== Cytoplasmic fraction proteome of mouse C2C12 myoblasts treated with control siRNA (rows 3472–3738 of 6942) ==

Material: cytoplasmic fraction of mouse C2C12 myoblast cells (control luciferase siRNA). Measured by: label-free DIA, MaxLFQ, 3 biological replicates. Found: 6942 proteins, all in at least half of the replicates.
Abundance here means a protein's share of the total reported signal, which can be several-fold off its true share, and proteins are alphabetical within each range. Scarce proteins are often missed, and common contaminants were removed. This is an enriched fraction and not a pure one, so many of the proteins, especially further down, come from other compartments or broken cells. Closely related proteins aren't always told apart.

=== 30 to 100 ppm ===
ATP-binding cassette sub-family C member 5 (Abcc5); Protein Abitram (Abitram); Actin-binding LIM protein 1 (Ablim1); Lysosomal acid phosphatase (Acp2); Actin filament-associated protein 1 (Afap1); Mitochondrial inner membrane m-AAA protease component AFG3L1 (Afg3l1); Ferroptosis suppressor protein 1 (Aifm2); Anaphase-promoting complex subunit 10 (Anapc10); Serine/threonine-protein phosphatase 6 regulatory ankyrin repeat subunit A (Ankrd28); Apoptotic protease-activating factor 1 (Apaf1); Ankyrin repeat and SOCS box protein 6 (Asb6); Autophagy-related protein 16-1 (Atg16l1); Serine-protein kinase ATM (Atm); Copper-transporting ATPase 1 (Atp7a); Ataxin-3 (Atxn3); Beta-2-microglobulin (B2m); B-cell receptor-associated protein 29 (Bcap29); BRCA2 and CDKN1A-interacting protein (Bccip); Bcl-2-like protein 1 (Bcl2l1); Splicing factor Cactin (Cactin); Calmodulin-regulated spectrin-associated protein 1 (Camsap1); Caspase-7 (Casp7); 3-oxoacyl-[acyl-carrier-protein] reductase (Cbr4); Cell cycle and apoptosis regulator protein 2 (Ccar2); Vacuolar fusion protein CCZ1 homolog (Ccz1).
Cdc42 effector protein 4 (Cdc42ep4); CDK5 regulatory subunit-associated protein 2 (Cdk5rap2); Choline/ethanolamine kinase (Chkb); Charged multivesicular body protein 6 (Chmp6); Cyclin-dependent kinases regulatory subunit 2 (Cks2); CCR4-NOT transcription complex subunit 4 (Cnot4); CCR4-NOT transcription complex subunit 9 (Cnot9); COP9 signalosome complex subunit 7b (Cops7b); Cellular retinoic acid-binding protein 2 (Crabp2); Pro-cathepsin H (Ctsh); Homeobox protein cut-like 1 (Cux1); DCN1-like protein 5 (Dcun1d5); Triacylglycerol hydrolase DDHD2 (Ddhd2); Probable ATP-dependent RNA helicase DDX41 (Ddx41); Short-chain dehydrogenase/reductase 3 (Dhrs3); Polyprenol dehydrogenase (Dhrsx); Putative ATP-dependent RNA helicase DHX57 (Dhx57); DnaJ homolog subfamily C member 5 (Dnajc5); Deoxynucleotidyltransferase terminal-interacting protein 2 (Dnttip2); Eukaryotic translation initiation factor 2D (Eif2d); Very long chain fatty acid elongase 1 (Elovl1); Endonuclease domain-containing 1 protein (Endod1); Ectopic P granules protein 5 homolog (Epg5); Transcription factor ETV6 (Etv6); Fatty acid-binding protein, heart (Fabp3).
Fas apoptotic inhibitory molecule 1 (Faim); FYVE, RhoGEF and PH domain-containing protein 3 (Fgd3); Fibroblast growth factor receptor 1 (Fgfr1); Flavin-containing monooxygenase 1 (Fmo1); Forkhead box protein P1 (Foxp1); GDP-fucose protein O-fucosyltransferase 4 (Fut11); Polypeptide N-acetylgalactosaminyltransferase 10 (Galnt10); PTB domain-containing engulfment adapter protein 1 (Gulp1); HAUS augmin-like complex subunit 4 (Haus4); GTPase HRas (Hras); Heat shock protein beta-8 (Hspb8); Interleukin enhancer-binding factor 2 (Ilf2); Bifunctional arginine demethylase and lysyl-hydroxylase JMJD6 (Jmjd6); BTB/POZ domain-containing adapter for CUL3-mediated RhoA degradation protein 3 (Kctd10); KIF-binding protein (Kifbp); VIP36-like protein (Lman2l); Lamin-B1 (Lmnb1); E3 ubiquitin-protein ligase listerin (Ltn1); alpha-1,2-Mannosidase (Man1c1); Magnesium-dependent phosphatase 1 (Mdp1); N(6)-adenosine-methyltransferase non-catalytic subunit METTL14 (Mettl14); Ubiquitin carboxyl-terminal hydrolase MINDY-3 (Mindy3); Multiple inositol polyphosphate phosphatase 1 (Minpp1); Myeloid leukemia factor 2 (Mlf2); MRG/MORF4L-binding protein (Mrgbp).
Small ribosomal subunit protein uS12m (Mrps12); Small ribosomal subunit protein uS14m (Mrps14); Unconventional myosin-VI (Myo6); N-alpha-acetyltransferase 20 (Naa20); Nuclear cap-binding protein subunit 2 (Ncbp2); NADH dehydrogenase [ubiquinone] 1 beta subcomplex subunit 6 (Ndufb6); Protein NEDD1 (Nedd1); Ubiquitin-like protein NEDD8 (Nedd8); Negative elongation factor E (Nelfe); Neudesin (Nenf); Nuclear factor 1 B-type (Nfib); Nucleoside diphosphate kinase 3 (Nme3); Neuropilin-2 (Nrp2); Cytosolic 5'-nucleotidase 3A (Nt5c3a); Numb-like protein (Numbl); Nuclear RNA export factor 1 (Nxf1); Prolyl 3-hydroxylase OGFOD1 (Ogfod1); OTU domain-containing protein 7B (Otud7b); Endoplasmic reticulum protein SC65 (P3h4); Poly [ADP-ribose] polymerase 2 (Parp2); Astrocytic phosphoprotein PEA-15 (Pea15); Prefoldin subunit 1 (Pfdn1); 14 kDa phosphohistidine phosphatase (Phpt1); Phosphatidylinositol 4-phosphate 3-kinase C2 domain-containing subunit alpha (Pik3c2a); Pleckstrin homology domain-containing family H member 2 (Plekhh2).
DNA polymerase delta subunit 2 (Pold2); DNA polymerase epsilon subunit 2 (Pole2); DNA-directed RNA polymerases I and III subunit RPAC2 (Polr1d); Peptidyl-prolyl cis-trans isomerase G (Ppig); Peptidyl-prolyl cis-trans isomerase-like 3 (Ppil3); Peptidyl-prolyl cis-trans isomerase-like 4 (Ppil4); Protein phosphatase 1 regulatory subunit 12C (Ppp1r12c); Protein kinase C alpha type (Prkca); Protein PRRC2B (Prrc2b); Protein-tyrosine kinase 2-beta (Ptk2b); Phosphatidylglycerophosphatase and protein-tyrosine phosphatase 1 (Ptpmt1); Uncharacterized protein C11orf98 homolog (Q9D937); Rab11 family-interacting protein 5 (Rab11fip5); Ras-related protein Rab-27B (Rab27b); Rap guanine nucleotide exchange factor 2 (Rapgef2); RELT-like protein 1 (Rell1); mRNA-capping enzyme (Rngtt); Ribulose-phosphate 3-epimerase (Rpe); RUN and FYVE domain-containing protein 2 (Rufy2); Runt-related transcription factor 2 (Runx2); Protein S100-A13 (S100a13); Secretory carrier-associated membrane protein 1 (Scamp1); Protein SCO2 homolog, mitochondrial (Sco2); Secernin-3 (Scrn3); Serine hydrolase-like protein (Serhl).
Splicing factor 3B subunit 2 (Sf3b2); S-phase kinase-associated protein 1 (Skp1); Solute carrier family 12 member 9 (Slc12a9); Solute carrier family 15 member 4 (Slc15a4); Choline transporter-like protein 1 (Slc44a1); Sphingomyelin phosphodiesterase (Smpd1); Smoothelin (Smtn); Sphingosine kinase 2 (Sphk2); STAM-binding protein (Stambp); Stimulator of interferon genes protein (Sting1); Spermatid perinuclear RNA-binding protein (Strbp); Syntaxin-5 (Stx5); Translational activator of cytochrome c oxidase 1 (Taco1); Transmembrane anterior posterior transformation protein 1 (Tapt1); Tax1-binding protein 1 homolog (Tax1bp1); TBC1 domain family member 22A (Tbc1d22a); Tyrosyl-DNA phosphodiesterase 1 (Tdp1); Telomere length regulation protein TEL2 homolog (Telo2); Telomerase protein component 1 (Tep1); Thrombomodulin (Thbd); TLE family member 5 (Tle5); Transmembrane protein 70, mitochondrial (Tmem70); TATA element modulatory factor (Tmf1); Nucleoprotein TPR (Tpr); Trafficking protein particle complex subunit 1 (Trappc1).
Triple functional domain protein (Trio); Activating signal cointegrator 1 (Trip4); Hamartin (Tsc1); Thiosulfate sulfurtransferase (Tst); Tetratricopeptide repeat protein 5 (Ttc5); E3 ubiquitin-protein ligase UBR5 (Ubr5); Uridine-cytidine kinase-like 1 (Uckl1); Vesicle transport protein USE1 (Use1); Ubiquitin carboxyl-terminal hydrolase 3 (Usp3); Vitamin K epoxide reductase complex subunit 1-like protein 1 (Vkorc1l1); Vacuolar protein sorting-associated protein 33B (Vps33b); Vacuolar protein sorting-associated protein 52 homolog (Vps52); WASH complex subunit 3 (Washc3); WD repeat and FYVE domain-containing protein 3 (Wdfy3); NFX1-type zinc finger-containing protein 1 (Znfx1).

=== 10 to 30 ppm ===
Peroxisomal acyl-coenzyme A oxidase 3 (Acox3); Alpha-actinin-3 (Actn3); Disintegrin and metalloproteinase domain-containing protein 9 (Adam9); A-kinase anchor protein 13 (Akap13); Aquaporin-1 (Aqp1); ADP-ribosylation factor-like protein 4C (Arl4c); ATPase inhibitor, mitochondrial (Atp5if1); V-type proton ATPase 116 kDa subunit a 1 (Atp6v0a1); B-cell lymphoma/leukemia 10 (Bcl10); Complement C3 (C3); Coiled-coil domain-containing protein 134 (Ccdc134); Coiled-coil domain-containing protein 167 (Ccdc167); Coiled-coil domain-containing protein 9 (Ccdc9); CD2 antigen cytoplasmic tail-binding protein 2 (Cd2bp2); Parafibromin (Cdc73); Cyclin-dependent kinase 14 (Cdk14); Chromatin assembly factor 1 subunit A (Chaf1a); Bis(monoacylglycero)phosphate synthase CLN5 (Cln5); CCR4-NOT transcription complex subunit 11 (Cnot11); Catechol O-methyltransferase domain-containing protein 1 (Comtd1); Cleavage and polyadenylation specificity factor subunit 3 (Cpsf3); Cytoplasmic tRNA 2-thiolation protein 1 (Ctu1); CUE domain-containing protein 2 (Cuedc2); CWF19-like protein 1 (Cwf19l1); NADH-cytochrome b5 reductase 1 (Cyb5r1); Divergent protein kinase domain 2A (Dipk2a); Disks large-associated protein 4 (Dlgap4); DnaJ homolog subfamily B member 14 (Dnajb14).
Dual serine/threonine and tyrosine protein kinase (Dstyk); Cytoplasmic dynein 2 heavy chain 1 (Dync2h1); Epidermal growth factor receptor (Egfr); GTPase Era, mitochondrial (Eral1); Enhancer of rudimentary homolog (Erh); Protein FAM210A (Fam210a); F-box only protein 4 (Fbxo4); Tyrosine-protein kinase Fer (Fer); Forkhead box protein K1 (Foxk1); FERM domain-containing protein 4A (Frmd4a); Growth arrest-specific protein 2 (Gas2); Gremlin-1 (Grem1); BLOC-2 complex member HPS5 (Hps5); Integrator complex subunit 3 (Ints3); E3 ubiquitin-protein ligase KCMF1 (Kcmf1); Kinesin family member 13B (Kif13b); Probable leucine--tRNA ligase, mitochondrial (Lars2); LIM domain-containing protein 2 (Limd2); Lipopolysaccharide-responsive and beige-like anchor protein (Lrba); Leucine-rich repeat and calponin homology domain-containing protein 4 (Lrch4); eEF1A lysine and N-terminal methyltransferase (Mettl13); Methyltransferase-like 26 (Mettl26); Melanoma inhibitory activity protein 2 (Mia2); Misshapen-like kinase 1 (Mink1); MOB kinase activator 2 (Mob2); ATP synthase F(0) complex subunit 8 (Mtatp8); Phosphatidylinositol-3,5-bisphosphate 3-phosphatase MTMR2 (Mtmr2); Kinetochore protein NDC80 homolog (Ndc80).
Neogenin (Neo1); Neugrin (Ngrn); Nucleolar protein 58 (Nop58); Nucleoporin NUP35 (Nup35); Nucleoporin Nup37 (Nup37); Origin recognition complex subunit 4 (Orc4); GPI ethanolamine phosphate transferase 1 (Pign); Phospholipid scramblase 3 (Plscr3); Phospholipid transfer protein (Pltp); Pre-mRNA-processing factor 6 (Prpf6); Proteasome inhibitor PI31 subunit (Psmf1); Pentatricopeptide repeat-containing protein 2, mitochondrial (Ptcd2); N-acetyltaurine hydrolase (Pter); Tyrosine-protein phosphatase non-receptor type 2 (Ptpn2); Pseudouridylate synthase PUS7L (Pus7l); Rab5 GDP/GTP exchange factor (Rabgef1); Rab-like protein 6 (Rabl6); Double-strand-break repair protein rad21 homolog (Rad21); RNA-binding motif protein, X chromosome (Rbmx); Regulator of microtubule dynamics protein 1 (Rmdn1); E3 ubiquitin-protein ligase RNF114 (Rnf114); RRP12-like protein (Rrp12); Sec1 family domain-containing protein 2 (Scfd2); Stromal cell-derived factor 2 (Sdf2); Tricarboxylate transport protein, mitochondrial (Slc25a1); Serine/threonine-protein kinase SMG1 (Smg1); Transcription factor SOX-9 (Sox9); SPRY domain-containing protein 4 (Spryd4).
Transforming acidic coiled-coil-containing protein 3 (Tacc3); TBC1 domain family member 10A (Tbc1d10a); Transcription factor 12 (Tcf12); Tyrosyl-DNA phosphodiesterase 2 (Tdp2); Trans-Golgi network integral membrane protein 1 (Tgoln1); THO complex subunit 3 (Thoc3); Protein timeless homolog (Timeless); Transmembrane protein 126A (Tmem126a); Transmembrane protein 59 (Tmem59); Thiopurine S-methyltransferase (Tpmt); Tumor protein p63-regulated gene 1-like protein (Tprg1l); U2 snRNP-associated SURP motif-containing protein (U2surp); Unconventional prefoldin RPB5 interactor (Uri1); WD repeat domain phosphoinositide-interacting protein 3 (Wdr45b); WD repeat domain phosphoinositide-interacting protein 2 (Wipi2); Protein YIF1B (Yif1b); Protein YIPF5 (Yipf5); Zinc finger MIZ domain-containing protein 1 (Zmiz1).